== MARCO, macrophage receptor MARCO, Sus scrofa ==

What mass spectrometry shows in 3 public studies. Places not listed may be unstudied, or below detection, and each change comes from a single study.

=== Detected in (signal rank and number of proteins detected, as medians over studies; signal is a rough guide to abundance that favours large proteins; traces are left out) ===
- lung	rank 1200 of 4600 (1 study)
- lung upper lobe	rank 1200 of 2900 (1 study)
- lung lower lobe	rank 1300 of 3200 (1 study)
- lung	rank 3400 of 6100 (1 study)